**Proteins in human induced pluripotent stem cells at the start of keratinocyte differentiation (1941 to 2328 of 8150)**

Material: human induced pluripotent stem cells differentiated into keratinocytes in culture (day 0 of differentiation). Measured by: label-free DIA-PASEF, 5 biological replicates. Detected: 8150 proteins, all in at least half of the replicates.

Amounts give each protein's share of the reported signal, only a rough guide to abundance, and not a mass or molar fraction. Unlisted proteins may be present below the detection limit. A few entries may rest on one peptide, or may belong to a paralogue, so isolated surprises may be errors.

| rank | gene | protein name | share (ppm) |
| --- | --- | --- | --- |
| 1941 | FTO | Alpha-ketoglutarate-dependent dioxygenase FTO | 89 |
| 1942 | DTD1 | D-aminoacyl-tRNA deacylase 1 | 89 |
| 1943 | BABAM2 | BRISC and BRCA1-A complex member 2 | 89 |
| 1944 | BRIX1 | Ribosome biogenesis protein BRX1 homolog | 89 |
| 1945 | MBOAT7 | Membrane-bound acylglycerophosphatidylinositol O-acyltransferase MBOAT7 | 89 |
| 1946 | MOB1B/MOB1A | MOB kinase activator 1B | 89 |
| 1947 | NOP53 | Ribosome biogenesis protein NOP53 | 89 |
| 1948 | ZCCHC8 | Zinc finger CCHC domain-containing protein 8 | 89 |
| 1949 | BUD31 | Protein BUD31 homolog | 89 |
| 1950 | ERG28 | Ergosterol biosynthetic protein 28 homolog | 89 |
| 1951 | MACROH2A2 | Core histone macro-H2A.2 | 89 |
| 1952 | ITGB6 | Integrin beta-6 | 89 |
| 1953 | STAG2 | Cohesin subunit SA-2 | 89 |
| 1954 | EPPK1 | Epiplakin | 89 |
| 1955 | AASDHPPT | L-aminoadipate-semialdehyde dehydrogenase-phosphopantetheinyl transferase | 89 |
| 1956 | MT-ATP6 | ATP synthase F(0) complex subunit a | 89 |
| 1957 | RAB3GAP2 | Rab3 GTPase-activating protein non-catalytic subunit | 89 |
| 1958 | MSMO1 | Methylsterol monooxygenase 1 | 89 |
| 1959 | TBRG4 | FAST kinase domain-containing protein 4 | 89 |
| 1960 | PLOD3 | Multifunctional procollagen lysine hydroxylase and glycosyltransferase LH3 | 89 |
| 1961 | ABCD3 | ATP-binding cassette sub-family D member 3 | 89 |
| 1962 | CAPNS1 | Calpain small subunit 1 | 89 |
| 1963 | MYO1C | Unconventional myosin-Ic | 89 |
| 1964 | NOL6 | Nucleolar protein 6 | 88 |
| 1965 | PPWD1 | Peptidylprolyl isomerase domain and WD repeat-containing protein 1 | 88 |
| 1966 | BEND3 | BEN domain-containing protein 3 | 88 |
| 1967 | IRF2BPL | Probable E3 ubiquitin-protein ligase IRF2BPL | 88 |
| 1968 | TARS2 | Threonine--tRNA ligase, mitochondrial | 88 |
| 1969 | GAPVD1 | GTPase-activating protein and VPS9 domain-containing protein 1 | 88 |
| 1970 | TMEM109 | Voltage-gated monoatomic cation channel TMEM109 | 88 |
| 1971 | UBE2V2 | Ubiquitin-conjugating enzyme E2 variant 2 | 88 |
| 1972 | NDUFA8 | NADH dehydrogenase [ubiquinone] 1 alpha subcomplex subunit 8 | 88 |
| 1973 | SPIN1 | Spindlin-1 | 88 |
| 1974 | KNTC1 | Kinetochore-associated protein 1 | 88 |
| 1975 | CORO7 | Coronin-7 | 88 |
| 1976 | EHD4 | EH domain-containing protein 4 | 88 |
| 1977 | STK3 | Serine/threonine-protein kinase 3 | 88 |
| 1978 | NAGA | Alpha-N-acetylgalactosaminidase | 88 |
| 1979 | ZMYND8 | MYND-type zinc finger-containing chromatin reader ZMYND8 | 88 |
| 1980 | RRP9 | U3 small nucleolar RNA-interacting protein 2 | 88 |
| 1981 | KGD4 | Alpha-ketoglutarate dehydrogenase component 4 | 88 |
| 1982 | ARHGAP17 | Rho GTPase-activating protein 17 | 88 |
| 1983 | DYNC2H1 | Cytoplasmic dynein 2 heavy chain 1 | 88 |
| 1984 | VTA1 | Vacuolar protein sorting-associated protein VTA1 homolog | 88 |
| 1985 | NDUFA11 | NADH dehydrogenase [ubiquinone] 1 alpha subcomplex subunit 11 | 88 |
| 1986 | ZRANB2 | Zinc finger Ran-binding domain-containing protein 2 | 87 |
| 1987 | MRPL37 | Large ribosomal subunit protein mL37 | 87 |
| 1988 | UFC1 | Ubiquitin-fold modifier-conjugating enzyme 1 | 87 |
| 1989 | OSBPL9 | Oxysterol-binding protein-related protein 9 | 87 |
| 1990 | FLII | Protein flightless-1 homolog | 87 |
| 1991 | CD276 | CD276 antigen | 87 |
| 1992 | MRPS22 | Small ribosomal subunit protein mS22 | 87 |
| 1993 | CHD7 | Chromodomain-helicase-DNA-binding protein 7 | 87 |
| 1994 | NUCB2 | Nucleobindin-2 | 87 |
| 1995 | TTK | Dual specificity protein kinase TTK | 87 |
| 1996 | SMARCAD1 | SWI/SNF-related matrix-associated actin-dependent regulator of chromatin subfamily A containing DEAD/H box 1 | 87 |
| 1997 | NCAPH | Condensin complex subunit 2 | 87 |
| 1998 | BOLA2 | BolA-like protein 2 | 87 |
| 1999 | ZMYM3 | Zinc finger MYM-type protein 3 | 87 |
| 2000 | SAMHD1 | Deoxynucleoside triphosphate triphosphohydrolase SAMHD1 | 87 |
| 2001 | PNO1 | RNA-binding protein PNO1 | 87 |
| 2002 | NELFE | Negative elongation factor E | 87 |
| 2003 | SMARCA1 | SWI/SNF-related matrix-associated actin-dependent regulator of chromatin subfamily A member 1 | 87 |
| 2004 | COLGALT1 | Procollagen galactosyltransferase 1 | 87 |
| 2005 | TARBP2 | RISC-loading complex subunit TARBP2 | 87 |
| 2006 | TBC1D15 | TBC1 domain family member 15 | 87 |
| 2007 | ARHGEF37 | Rho guanine nucleotide exchange factor 37 | 86 |
| 2008 | PCYOX1 | Prenylcysteine oxidase 1 | 86 |
| 2009 | EHD1 | EH domain-containing protein 1 | 86 |
| 2010 | PRKAR1A | cAMP-dependent protein kinase type I-alpha regulatory subunit | 86 |
| 2011 | SDAD1 | Protein SDA1 homolog | 86 |
| 2012 | MGST3 | Glutathione S-transferase 3, mitochondrial | 86 |
| 2013 | CPOX | Oxygen-dependent coproporphyrinogen-III oxidase, mitochondrial | 86 |
| 2014 | COPS6 | COP9 signalosome complex subunit 6 | 86 |
| 2015 | LARP4 | La-related protein 4 | 86 |
| 2016 | ASPH | Aspartyl/asparaginyl beta-hydroxylase | 86 |
| 2017 | CFDP1 | Craniofacial development protein 1 | 86 |
| 2018 | MRPL46 | Large ribosomal subunit protein mL46 | 86 |
| 2019 | TIMM13 | Mitochondrial import inner membrane translocase subunit Tim13 | 86 |
| 2020 | PMVK | Phosphomevalonate kinase | 86 |
| 2021 | BST2 | Bone marrow stromal antigen 2 | 86 |
| 2022 | VAV2 | Guanine nucleotide exchange factor VAV2 | 86 |
| 2023 | RNF2 | E3 ubiquitin-protein ligase RING2 | 86 |
| 2024 | DDX54 | ATP-dependent RNA helicase DDX54 | 86 |
| 2025 | NUP85 | Nuclear pore complex protein Nup85 | 86 |
| 2026 | TAX1BP3 | Tax1-binding protein 3 | 86 |
| 2027 | MAN2B1 | Lysosomal alpha-mannosidase | 85 |
| 2028 | SMARCB1 | SWI/SNF-related matrix-associated actin-dependent regulator of chromatin subfamily B member 1 | 85 |
| 2029 | NUDCD2 | NudC domain-containing protein 2 | 85 |
| 2030 | MTR | Methionine synthase | 85 |
| 2031 | MDC1 | Mediator of DNA damage checkpoint protein 1 | 85 |
| 2032 | STRN4 | Striatin-4 | 85 |
| 2033 | MMS19 | MMS19 nucleotide excision repair protein homolog | 85 |
| 2034 | SRI | Sorcin | 85 |
| 2035 | SPARC | SPARC | 85 |
| 2036 | KRT6A | Keratin, type II cytoskeletal 6A | 85 |
| 2037 | GORASP2 | Golgi reassembly-stacking protein 2 | 85 |
| 2038 | NCSTN | Nicastrin | 85 |
| 2039 | ARG2 | Arginase-2, mitochondrial | 85 |
| 2040 | FLOT2 | Flotillin-2 | 85 |
| 2041 | APPL1 | DCC-interacting protein 13-alpha | 85 |
| 2042 | CRK | Adapter molecule crk | 85 |
| 2043 | HDHD5 | Haloacid dehalogenase-like hydrolase domain-containing 5 | 85 |
| 2044 | PGM2 | Phosphopentomutase | 85 |
| 2045 | RABL6 | Rab-like protein 6 | 85 |
| 2046 | NDUFA12 | NADH dehydrogenase [ubiquinone] 1 alpha subcomplex subunit 12 | 85 |
| 2047 | EIF2S3B | Eukaryotic translation initiation factor 2 subunit 3B | 84 |
| 2048 | UHRF1 | E3 ubiquitin-protein ligase UHRF1 | 84 |
| 2049 | EIF2AK4 | eIF-2-alpha kinase GCN2 | 84 |
| 2050 | ZNHIT3 | Zinc finger HIT domain-containing protein 3 | 84 |
| 2051 | PTBP3 | Polypyrimidine tract-binding protein 3 | 84 |
| 2052 | ELP3 | Elongator complex protein 3 | 84 |
| 2053 | PHF23 | PHD finger protein 23 | 84 |
| 2054 | TES | Testin | 84 |
| 2055 | ARL8B | ADP-ribosylation factor-like protein 8B | 84 |
| 2056 | SSR1 | Translocon-associated protein subunit alpha | 84 |
| 2057 | SLC38A2 | Sodium-coupled neutral amino acid symporter 2 | 84 |
| 2058 | UTP4 | U3 small nucleolar RNA-associated protein 4 homolog | 84 |
| 2059 | UBR5 | E3 ubiquitin-protein ligase UBR5 | 84 |
| 2060 | LAMTOR3 | Ragulator complex protein LAMTOR3 | 84 |
| 2061 | TFCP2 | Alpha-globin transcription factor CP2 | 84 |
| 2062 | POLD3 | DNA polymerase delta subunit 3 | 84 |
| 2063 | ZNF24 | Zinc finger protein 24 | 84 |
| 2064 | PACSIN3 | Protein kinase C and casein kinase substrate in neurons protein 3 | 84 |
| 2065 | NOL10 | Nucleolar protein 10 | 84 |
| 2066 | PDLIM5 | PDZ and LIM domain protein 5 | 84 |
| 2067 | PRRC1 | Protein PRRC1 | 84 |
| 2068 | MAP2K1 | Dual specificity mitogen-activated protein kinase kinase 1 | 84 |
| 2069 | MYO1B | Unconventional myosin-Ib | 84 |
| 2070 | LSG1 | Large subunit GTPase 1 homolog | 84 |
| 2071 | RRAS2 | Ras-related protein R-Ras2 | 84 |
| 2072 | TLE3 | Transducin-like enhancer protein 3 | 84 |
| 2073 | PTPRF | Receptor-type tyrosine-protein phosphatase F | 84 |
| 2074 | TACO1 | Translational activator of cytochrome c oxidase 1 | 84 |
| 2075 | RTF1 | RNA polymerase-associated protein RTF1 homolog | 84 |
| 2076 | TMEM126A | Transmembrane protein 126A | 83 |
| 2077 | CHAMP1 | Chromosome alignment-maintaining phosphoprotein 1 | 83 |
| 2078 | RALB | Ras-related protein Ral-B | 83 |
| 2079 | ABI2 | Abl interactor 2 | 83 |
| 2080 | ADI1 | Acireductone dioxygenase | 83 |
| 2081 | SNX1 | Sorting nexin-1 | 83 |
| 2082 | PGP | Glycerol-3-phosphate phosphatase | 83 |
| 2083 | TMED3 | Transmembrane emp24 domain-containing protein 3 | 83 |
| 2084 | RPUSD2 | Pseudouridylate synthase RPUSD2 | 83 |
| 2085 | ALDH16A1 | Aldehyde dehydrogenase family 16 member A1 | 83 |
| 2086 | TRIP13 | Pachytene checkpoint protein 2 homolog | 83 |
| 2087 | SCAF4 | SR-related and CTD-associated factor 4 | 83 |
| 2088 | AGFG1 | Arf-GAP domain and FG repeat-containing protein 1 | 83 |
| 2089 | NRDC | Nardilysin | 83 |
| 2090 | RSL24D1 | Probable ribosome biogenesis protein RLP24 | 83 |
| 2091 | ZCCHC3 | Zinc finger CCHC domain-containing protein 3 | 83 |
| 2092 | TRIM33 | E3 ubiquitin-protein ligase TRIM33 | 83 |
| 2093 | CDV3 | Protein CDV3 homolog | 83 |
| 2094 | CPSF2 | Cleavage and polyadenylation specificity factor subunit 2 | 83 |
| 2095 | MIX23 | Protein MIX23 | 83 |
| 2096 | PHAX | Phosphorylated adapter RNA export protein | 83 |
| 2097 | SEC24D | Protein transport protein Sec24D | 82 |
| 2098 | RAD50 | DNA repair protein RAD50 | 82 |
| 2099 | PDCL3 | Phosducin-like protein 3 | 82 |
| 2100 | SAMD1 | Sterile alpha motif domain-containing protein 1 | 82 |
| 2101 | HSDL1 | Inactive hydroxysteroid dehydrogenase-like protein 1 | 82 |
| 2102 | RCL1 | RNA 3'-terminal phosphate cyclase-like protein | 82 |
| 2103 | ARPC5 | Actin-related protein 2/3 complex subunit 5 | 82 |
| 2104 | SMPD4 | Sphingomyelin phosphodiesterase 4 | 82 |
| 2105 | VPS4A | Vacuolar protein sorting-associated protein 4A | 82 |
| 2106 | STRN3 | Striatin-3 | 82 |
| 2107 | PCM1 | Pericentriolar material 1 protein | 82 |
| 2108 | DNAJB11 | DnaJ homolog subfamily B member 11 | 82 |
| 2109 | PGM1 | Phosphoglucomutase-1 | 82 |
| 2110 | ATG4B | Cysteine protease ATG4B | 82 |
| 2111 | CCN2 | CCN family member 2 | 82 |
| 2112 | WBP11 | WW domain-binding protein 11 | 82 |
| 2113 | WDR4 | tRNA (guanine-N(7)-)-methyltransferase non-catalytic subunit WDR4 | 82 |
| 2114 | MAN2A1 | Alpha-mannosidase 2 | 82 |
| 2115 | NDUFS7 | NADH dehydrogenase [ubiquinone] iron-sulfur protein 7, mitochondrial | 82 |
| 2116 | MRPS15 | Small ribosomal subunit protein uS15m | 82 |
| 2117 | PITPNB | Phosphatidylinositol transfer protein beta isoform | 82 |
| 2118 | SH3GLB1 | Endophilin-B1 | 82 |
| 2119 | CNPY3 | Protein canopy homolog 3 | 82 |
| 2120 | SMCHD1 | Structural maintenance of chromosomes flexible hinge domain-containing protein 1 | 82 |
| 2121 | ELOB | Elongin-B | 81 |
| 2122 | KIF4A | Chromosome-associated kinesin KIF4A | 81 |
| 2123 | NQO2 | Ribosyldihydronicotinamide dehydrogenase [quinone] | 81 |
| 2124 | SNRPC | U1 small nuclear ribonucleoprotein C | 81 |
| 2125 | PPIL4 | Peptidyl-prolyl cis-trans isomerase-like 4 | 81 |
| 2126 | ASAH1 | Acid ceramidase | 81 |
| 2127 | KIF22 | Kinesin-like protein KIF22 | 81 |
| 2128 | UNG | Uracil-DNA glycosylase | 81 |
| 2129 | PDLIM7 | PDZ and LIM domain protein 7 | 81 |
| 2130 | HMOX2 | Heme oxygenase 2 | 81 |
| 2131 | IPO11 | Importin-11 | 81 |
| 2132 | IQGAP2 | Ras GTPase-activating-like protein IQGAP2 | 81 |
| 2133 | LPP | Lipoma-preferred partner | 81 |
| 2134 | PIN1 | Peptidyl-prolyl cis-trans isomerase NIMA-interacting 1 | 81 |
| 2135 | VKORC1L1 | Vitamin K epoxide reductase complex subunit 1-like protein 1 | 81 |
| 2136 | IDI1 | Isopentenyl-diphosphate Delta-isomerase 1 | 81 |
| 2137 | YTHDF3 | YTH domain-containing family protein 3 | 81 |
| 2138 | EHMT1 | Histone-lysine N-methyltransferase EHMT1 | 81 |
| 2139 | SIRT5 | NAD-dependent protein deacylase sirtuin-5, mitochondrial | 81 |
| 2140 | UBE2G1 | Ubiquitin-conjugating enzyme E2 G1 | 81 |
| 2141 | LDAH | Lipid droplet-associated hydrolase | 81 |
| 2142 | SLC25A12 | Electrogenic aspartate/glutamate antiporter SLC25A12, mitochondrial | 81 |
| 2143 | MRPL43 | Large ribosomal subunit protein mL43 | 80 |
| 2144 | ATG3 | Ubiquitin-like-conjugating enzyme ATG3 | 80 |
| 2145 | RBFOX2/RBFOX1 | RNA binding protein fox-1 homolog 2 | 80 |
| 2146 | YY1 | Transcriptional repressor protein YY1 | 80 |
| 2147 | ARID3A | AT-rich interactive domain-containing protein 3A | 80 |
| 2148 | FASTKD2 | FAST kinase domain-containing protein 2, mitochondrial | 80 |
| 2149 | NIT1 | Deaminated glutathione amidase | 80 |
| 2150 | SPCS3 | Signal peptidase complex subunit 3 | 80 |
| 2151 | NOP9 | Nucleolar protein 9 | 80 |
| 2152 | DR1 | Protein Dr1 | 80 |
| 2153 | SLC38A1 | Sodium-coupled neutral amino acid symporter 1 | 80 |
| 2154 | RAB8A | Ras-related protein Rab-8A | 80 |
| 2155 | STX4 | Syntaxin-4 | 80 |
| 2156 | NCDN | Neurochondrin | 80 |
| 2157 | UFL1 | E3 UFM1-protein ligase 1 | 80 |
| 2158 | ACO1 | Cytoplasmic aconitate hydratase | 80 |
| 2159 | HMCN1 | Hemicentin-1 | 80 |
| 2160 | RRP15 | RRP15-like protein | 79 |
| 2161 | FLOT1 | Flotillin-1 | 79 |
| 2162 | CLPX | ATP-dependent clpX-like chaperone, mitochondrial | 79 |
| 2163 | THOC3 | THO complex subunit 3 | 79 |
| 2164 | ELOC | Elongin-C | 79 |
| 2165 | RNF40 | E3 ubiquitin-protein ligase BRE1B | 79 |
| 2166 | NDUFS6 | NADH dehydrogenase [ubiquinone] iron-sulfur protein 6, mitochondrial | 79 |
| 2167 | PRPF3 | U4/U6 small nuclear ribonucleoprotein Prp3 | 79 |
| 2168 | NIT2 | Omega-amidase NIT2 | 79 |
| 2169 | DDRGK1 | DDRGK domain-containing protein 1 | 79 |
| 2170 | NUP37 | Nucleoporin Nup37 | 79 |
| 2171 | CYB5B | Cytochrome b5 type B | 79 |
| 2172 | TMEM43 | Transmembrane protein 43 | 79 |
| 2173 | PSMG1 | Proteasome assembly chaperone 1 | 79 |
| 2174 | GEMIN4 | Gem-associated protein 4 | 79 |
| 2175 | ADK | Adenosine kinase | 79 |
| 2176 | ANKZF1 | tRNA endonuclease ANKZF1 | 79 |
| 2177 | VAMP3 | Vesicle-associated membrane protein 3 | 79 |
| 2178 | ZNF462 | Zinc finger protein 462 | 79 |
| 2179 | SCYL2 | SCY1-like protein 2 | 79 |
| 2180 | CSTF1 | Cleavage stimulation factor subunit 1 | 79 |
| 2181 | NT5C | 5'(3')-deoxyribonucleotidase, cytosolic type | 79 |
| 2182 | FANCI | Fanconi anemia group I protein | 79 |
| 2183 | CHTF18 | Chromosome transmission fidelity protein 18 homolog | 79 |
| 2184 | DYNLRB1 | Dynein light chain roadblock-type 1 | 79 |
| 2185 | PMM2 | Phosphomannomutase 2 | 79 |
| 2186 | QTRT2 | Queuine tRNA-ribosyltransferase accessory subunit 2 | 78 |
| 2187 | BICRA | BRD4-interacting chromatin-remodeling complex-associated protein | 78 |
| 2188 | RHOG | Rho-related GTP-binding protein RhoG | 78 |
| 2189 | NAA25 | N-alpha-acetyltransferase 25, NatB auxiliary subunit | 78 |
| 2190 | RBM17 | Splicing factor 45 | 78 |
| 2191 | CD81 | CD81 antigen | 78 |
| 2192 | MED1 | Mediator of RNA polymerase II transcription subunit 1 | 78 |
| 2193 | DDX3Y | ATP-dependent RNA helicase DDX3Y | 78 |
| 2194 | UBXN7 | UBX domain-containing protein 7 | 78 |
| 2195 | GALNT7 | N-acetylgalactosaminyltransferase 7 | 78 |
| 2196 | ADD3 | Gamma-adducin | 78 |
| 2197 | ADO | 2-aminoethanethiol dioxygenase | 78 |
| 2198 | NOVA2 | RNA-binding protein Nova-2 | 78 |
| 2199 | DCAF13 | DDB1- and CUL4-associated factor 13 | 78 |
| 2200 | CIP2A | Protein CIP2A | 78 |
| 2201 | ENOPH1 | Enolase-phosphatase E1 | 78 |
| 2202 | ADAM10 | Disintegrin and metalloproteinase domain-containing protein 10 | 78 |
| 2203 | OPLAH | 5-oxoprolinase | 78 |
| 2204 | SOWAHB | Ankyrin repeat domain-containing protein SOWAHB | 78 |
| 2205 | OGT | UDP-N-acetylglucosamine--peptide N-acetylglucosaminyltransferase 110 kDa subunit | 77 |
| 2206 | EFHD2 | EF-hand domain-containing protein D2 | 77 |
| 2207 | AQR | RNA helicase aquarius | 77 |
| 2208 | DNM1L | Dynamin-1-like protein | 77 |
| 2209 | NDUFA10 | NADH dehydrogenase [ubiquinone] 1 alpha subcomplex subunit 10, mitochondrial | 77 |
| 2210 | NELFCD | Negative elongation factor C/D | 77 |
| 2211 | DHX57 | Putative ATP-dependent RNA helicase DHX57 | 77 |
| 2212 | GET4 | Golgi to ER traffic protein 4 homolog | 77 |
| 2213 | PIK3C2A | Phosphatidylinositol 4-phosphate 3-kinase C2 domain-containing subunit alpha | 77 |
| 2214 | CDKAL1 | Threonylcarbamoyladenosine tRNA methylthiotransferase | 77 |
| 2215 | CHAF1B | Chromatin assembly factor 1 subunit B | 77 |
| 2216 | STK39 | STE20/SPS1-related proline-alanine-rich protein kinase | 77 |
| 2217 | SCD | Stearoyl-CoA desaturase | 77 |
| 2218 | ELP1 | Elongator complex protein 1 | 77 |
| 2219 | PGRMC1 | Membrane-associated progesterone receptor component 1 | 77 |
| 2220 | PPP2R1B | Serine/threonine-protein phosphatase 2A 65 kDa regulatory subunit A beta isoform | 77 |
| 2221 | CD63 | CD63 antigen | 77 |
| 2222 | SMAD4 | Mothers against decapentaplegic homolog 4 | 77 |
| 2223 | CPT2 | Carnitine O-palmitoyltransferase 2, mitochondrial | 77 |
| 2224 | SUGP2 | SURP and G-patch domain-containing protein 2 | 77 |
| 2225 | OGFOD1 | Prolyl 3-hydroxylase OGFOD1 | 76 |
| 2226 | MBD3 | Methyl-CpG-binding domain protein 3 | 76 |
| 2227 | NME3 | Nucleoside diphosphate kinase 3 | 76 |
| 2228 | ZC3H14 | Zinc finger CCCH domain-containing protein 14 | 76 |
| 2229 | UBXN4 | UBX domain-containing protein 4 | 76 |
| 2230 | PLTP | Phospholipid transfer protein | 76 |
| 2231 | IDH3A | Isocitrate dehydrogenase [NAD] subunit alpha, mitochondrial | 76 |
| 2232 | STAU2 | Double-stranded RNA-binding protein Staufen homolog 2 | 76 |
| 2233 | NUDT3 | Diphosphoinositol polyphosphate phosphohydrolase 1 | 76 |
| 2234 | DFFA | DNA fragmentation factor subunit alpha | 76 |
| 2235 | MAPK8 | Mitogen-activated protein kinase 8 | 76 |
| 2236 | CRBN | Protein cereblon | 76 |
| 2237 | NDRG3 | Protein NDRG3 | 76 |
| 2238 | AP1S1 | AP-1 complex subunit sigma-1A | 76 |
| 2239 | PFDN1 | Prefoldin subunit 1 | 76 |
| 2240 | DDI2 | Protein DDI1 homolog 2 | 76 |
| 2241 | PHPT1 | 14 kDa phosphohistidine phosphatase | 76 |
| 2242 | GALK1 | Galactokinase | 76 |
| 2243 | TK1 | Thymidine kinase, cytosolic | 75 |
| 2244 | COX20 | Cytochrome c oxidase assembly protein COX20, mitochondrial | 75 |
| 2245 | SYPL1 | Synaptophysin-like protein 1 | 75 |
| 2246 | ZC3HAV1 | Zinc finger CCCH-type antiviral protein 1 | 75 |
| 2247 | XAB2 | Pre-mRNA-splicing factor SYF1 | 75 |
| 2248 | SEC62 | Translocation protein SEC62 | 75 |
| 2249 | CERT1 | Ceramide transfer protein | 75 |
| 2250 | FNTB | Protein farnesyltransferase subunit beta | 75 |
| 2251 | LLPH | Protein LLP homolog | 75 |
| 2252 | PCID2 | PCI domain-containing protein 2 | 75 |
| 2253 | TPMT | Thiopurine S-methyltransferase | 75 |
| 2254 | ECHDC1 | Ethylmalonyl-CoA decarboxylase | 75 |
| 2255 | HBS1L | HBS1-like protein | 75 |
| 2256 | KPNA1 | Importin subunit alpha-5 | 75 |
| 2257 | GTF3C4 | General transcription factor 3C polypeptide 4 | 75 |
| 2258 | MED24 | Mediator of RNA polymerase II transcription subunit 24 | 75 |
| 2259 | RPP30 | Ribonuclease P protein subunit p30 | 75 |
| 2260 | TATDN1 | Deoxyribonuclease TATDN1 | 75 |
| 2261 | ABHD12 | Lysophosphatidylserine lipase ABHD12 | 75 |
| 2262 | NCBP2 | Nuclear cap-binding protein subunit 2 | 75 |
| 2263 | TTC38 | Tetratricopeptide repeat protein 38 | 75 |
| 2264 | YME1L1 | ATP-dependent zinc metalloprotease YME1L1 | 75 |
| 2265 | MMGT1 | ER membrane protein complex subunit 5 | 75 |
| 2266 | ATP6V0C | V-type proton ATPase 16 kDa proteolipid subunit c | 75 |
| 2267 | ACOT8 | Acyl-coenzyme A thioesterase 8 | 75 |
| 2268 | PLEKHA5 | Pleckstrin homology domain-containing family A member 5 | 75 |
| 2269 | MRPL3 | Large ribosomal subunit protein uL3m | 75 |
| 2270 | ANKRD17 | Ankyrin repeat domain-containing protein 17 | 75 |
| 2271 | APMAP | Adipocyte plasma membrane-associated protein | 75 |
| 2272 | SAP30BP | SAP30-binding protein | 74 |
| 2273 | RCN2 | Reticulocalbin-2 | 74 |
| 2274 | ZW10 | Centromere/kinetochore protein zw10 homolog | 74 |
| 2275 | COL4A1 | Collagen alpha-1(IV) chain | 74 |
| 2276 | FRG1 | Protein FRG1 | 74 |
| 2277 | USP9Y | Ubiquitin carboxyl-terminal hydrolase 9Y | 74 |
| 2278 | POLE2 | DNA polymerase epsilon subunit 2 | 74 |
| 2279 | LGMN | Legumain | 74 |
| 2280 | CDC73 | Parafibromin | 74 |
| 2281 | BCOR | BCL-6 corepressor | 74 |
| 2282 | GCDH | Glutaryl-CoA dehydrogenase, mitochondrial | 74 |
| 2283 | MRPS25 | Small ribosomal subunit protein mS25 | 74 |
| 2284 | RHOT2 | Mitochondrial Rho GTPase 2 | 74 |
| 2285 | HSDL2 | Hydroxysteroid dehydrogenase-like protein 2 | 74 |
| 2286 | NELFA | Negative elongation factor A | 74 |
| 2287 | CWC22 | Pre-mRNA-splicing factor CWC22 homolog | 74 |
| 2288 | KPNA3 | Importin subunit alpha-4 | 74 |
| 2289 | ECI2 | Enoyl-CoA delta isomerase 2 | 74 |
| 2290 | PRKAB1 | 5'-AMP-activated protein kinase subunit beta-1 | 74 |
| 2291 | CZIB | CXXC motif containing zinc binding protein | 74 |
| 2292 | USP48 | Ubiquitin carboxyl-terminal hydrolase 48 | 74 |
| 2293 | RBM12B | RNA-binding protein 12B | 74 |
| 2294 | ERLIN1 | Erlin-1 | 74 |
| 2295 | SBNO1 | Protein strawberry notch homolog 1 | 74 |
| 2296 | ANAPC4 | Anaphase-promoting complex subunit 4 | 74 |
| 2297 | MCMBP | Mini-chromosome maintenance complex-binding protein | 73 |
| 2298 | GCA | Grancalcin | 73 |
| 2299 | CCZ1B/CCZ1 | Vacuolar fusion protein CCZ1 homolog B | 73 |
| 2300 | CECR2 | Chromatin remodeling regulator CECR2 | 73 |
| 2301 | WDR48 | WD repeat-containing protein 48 | 73 |
| 2302 | TIPRL | TIP41-like protein | 73 |
| 2303 | SENP3 | Sentrin-specific protease 3 | 73 |
| 2304 | TELO2 | Telomere length regulation protein TEL2 homolog | 73 |
| 2305 | CTDP1 | RNA polymerase II subunit A C-terminal domain phosphatase | 73 |
| 2306 | CNOT2 | CCR4-NOT transcription complex subunit 2 | 73 |
| 2307 | GRPEL1 | GrpE protein homolog 1, mitochondrial | 73 |
| 2308 | RBM15 | RNA-binding protein 15 | 73 |
| 2309 | MTDH | Protein LYRIC | 73 |
| 2310 | CALB1 | Calbindin | 73 |
| 2311 | PDCD6 | Programmed cell death protein 6 | 73 |
| 2312 | MICAL1 | [F-actin]-monooxygenase MICAL1 | 73 |
| 2313 | ASF1A | Histone chaperone ASF1A | 73 |
| 2314 | PRAF2 | PRA1 family protein 2 | 73 |
| 2315 | CTR9 | RNA polymerase-associated protein CTR9 homolog | 73 |
| 2316 | ADSS1 | Adenylosuccinate synthetase isozyme 1 | 73 |
| 2317 | NUP58 | Nucleoporin p58/p45 | 73 |
| 2318 | LRATD2 | Protein LRATD2 | 73 |
| 2319 | RAB3A | Ras-related protein Rab-3A | 73 |
| 2320 | HEATR3 | HEAT repeat-containing protein 3 | 72 |
| 2321 | PIP5K1A | Phosphatidylinositol 4-phosphate 5-kinase type-1 alpha | 72 |
| 2322 | FMNL2 | Formin-like protein 2 | 72 |
| 2323 | IRGQ | Immunity-related GTPase family Q protein | 72 |
| 2324 | PLK1 | Serine/threonine-protein kinase PLK1 | 72 |
| 2325 | YTHDC2 | 3'-5' RNA helicase YTHDC2 | 72 |
| 2326 | NUP62 | Nuclear pore glycoprotein p62 | 72 |
| 2327 | PTMA | Prothymosin alpha | 72 |
| 2328 | CDC123 | Translation initiation factor eIF2 assembly protein | 72 |